Homo sapiens NPHS1 (Nephrin)

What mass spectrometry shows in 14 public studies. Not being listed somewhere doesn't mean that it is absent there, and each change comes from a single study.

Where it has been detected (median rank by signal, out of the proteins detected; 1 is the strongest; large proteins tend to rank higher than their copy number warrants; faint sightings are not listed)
glomerulus — #180 of 1800 (5 studies, 110 to 630)
glomeruli — #440 of 1600 (3 studies, 400 to 590)
kidney organoids — #1300 of 4200 (1 study)
urine — #1200 of 2000 (1 study)
kidney — #2300 of 6400 (1 study)
kidney cortex — #3100 of 6200 (1 study)
valve interstitial cells — #4600 of 7600 (1 study)

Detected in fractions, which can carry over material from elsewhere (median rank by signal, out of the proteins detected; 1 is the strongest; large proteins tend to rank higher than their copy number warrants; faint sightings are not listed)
glomerulus, cellular fraction — #200 of 2300 (1 study)
kidney tubulointerstitium, cellular fraction — #490 of 2000 (1 study)

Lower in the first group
day 34 vs day 22 of differentiation [kidney organoids differentiated from human induced pluripotent stem cells]: 71x (n=3)